# Rattus norvegicus Arf5, ADP-ribosylation factor 5

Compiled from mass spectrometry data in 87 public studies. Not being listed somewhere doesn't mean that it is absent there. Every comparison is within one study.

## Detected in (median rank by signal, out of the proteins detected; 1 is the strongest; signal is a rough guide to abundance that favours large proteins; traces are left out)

INS-1E cells | #54 of 10000 (1 study)
cerebral cortex | #38 of 3900 (1 study)
spinal cord | #180 of 5500 (4 studies, 110 to 480)
blood | #120 of 1400 (1 study)
primary hepatocytes | #160 of 2200 (1 study)
neocortex | #220 of 3300 (1 study)
NR8383 cells | #390 of 6000 (1 study)
RCS cells | #320 of 3400 (1 study)
spleen | #280 of 2600 (1 study)
atrial cardiomyocytes | #380 of 4400 (1 study)
bone marrow mesenchymal stromal cells | #500 of 7300 (1 study)
cerebellum molecular layer | #510 of 5100 (1 study)
primitive heart tube | #610 of 7100 (1 study)
heart primordium | #640 of 7200 (1 study)
colon | #370 of 1800 (1 study)
hippocampus | #610 of 4200 (10 studies, middle half 310 to 960)
medial prefrontal cortex | #640 of 4500 (1 study)
cerebellar white matter | #700 of 4900 (1 study)
cultured neuronal cells | #880 of 6300 (1 study)
INS-1 832/13 cells | #650 of 3200 (1 study)
kidney tubules | #900 of 5900 (1 study)
cortical neurons | #820 of 4700 (1 study)
C6 cells | #450 of 1300 (1 study)
medial amygdala | #840 of 4500 (1 study)
lung | #920 of 5100 (3 studies, 65 to 2000)
lateral septum | #810 of 3800 (1 study)
brain | #780 of 3200 (9 studies, middle half 390 to 1100)
neurointermediate lobe of pituitary | #1200 of 7400 (2 studies, 310 to 2100)
spermatocytes | #960 of 4300 (1 study)
nucleus accumbens | #1100 of 5900 (2 studies, 710 to 1600)
spermatids | #1000 of 4200 (1 study)
frontal cortex | #1200 of 5800 (2 studies, 310 to 2100)
glomerulus | #1300 of 6200 (1 study)
kidney | #1200 of 5100 (5 studies, 230 to 2800)
heart left ventricle | #990 of 3300 (3 studies, 500 to 1700)
trigeminal ganglion | #1200 of 4800 (1 study)
Sertoli cells | #1200 of 4400 (1 study)
heart | #1200 of 4400 (7 studies, 450 to 2900)
oligodendrocyte precursor cells | #1100 of 3400 (1 study)
ovary | #980 of 2400 (1 study)
liver | #1100 of 3100 (10 studies, middle half 960 to 1400)
cardiac fibroblasts | #1100 of 2800 (1 study)
right ventricle | #1200 of 3200 (2 studies, 400 to 2000)
PC12 cells | #1300 of 3600 (3 studies, 700 to 1300)
submandibular gland | #1500 of 4700 (1 study)
R28 cells | #1400 of 4200 (1 study)
testis | #1300 of 3000 (4 studies, 55 to 2600)
cardiomyocytes | #1600 of 4000 (3 studies, 1300 to 2400)
cochlea | #1100 of 2000 (1 study)
thymus | #1600 of 3800 (1 study)
skeletal muscle | #1400 of 2600 (2 studies, 340 to 2400)
urine | #1200 of 1900 (1 study)
heart ventricle | #1400 of 2100 (1 study)
left ventricle | #2300 of 5400 (1 study)
right atrium | #2800 of 5700 (1 study)
astrocytes | #2200 of 3700 (1 study)
left atrium | #2800 of 5600 (1 study)
INS-1 cells | #3300 of 5000 (1 study)

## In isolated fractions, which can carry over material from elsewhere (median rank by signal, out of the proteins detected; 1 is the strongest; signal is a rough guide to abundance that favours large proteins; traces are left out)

INS-1E cells, cytoplasm | #65 of 6800 (1 study)
INS-1E cells, membranes | #280 of 9300 (1 study)
INS-1E cells, nucleus | #400 of 9300 (1 study)
cultured neurons, membranes | #380 of 2300 (1 study)
liver, microsomes | #710 of 5400 (1 study)
hippocampus, synaptoneurosomes | #920 of 3800 (1 study)

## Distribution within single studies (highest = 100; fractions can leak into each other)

brain 100, lung 47, testis 44, kidney 22, down to heart 9
fractions of INS-1E cells: cytoplasm 100, whole 65, nucleus 20, membranes 20

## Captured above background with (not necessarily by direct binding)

Tent5a wild-type pull-down vs uninduced control pull-down, in anti-HA pull-downs from rat INS-1E cells: 4x (n=4)
catalytically inactive Tent5a M1 pull-down vs uninduced control pull-down, in anti-HA pull-downs from rat INS-1E cells: 7.8x (n=4)

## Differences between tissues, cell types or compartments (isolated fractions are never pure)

synaptic vesicle fraction vs synaptosome fraction, in Rattus norvegicus brain: 3.2x lower (n=3)
brain vs liver, in Rattus norvegicus: 2.2x higher (n=3)
membrane fraction vs total lysate, in Rattus norvegicus INS-1E cells: 3.9x lower (n=3)
nucleus vs total lysate, in Rattus norvegicus INS-1E cells: 3.4x lower (n=3)
liver vs brain, in Rattus norvegicus: 7.9x lower (n=8, technical repeats)
skeletal muscle vs liver, both fresh frozen, in Rattus norvegicus: 2.3x lower (n=4)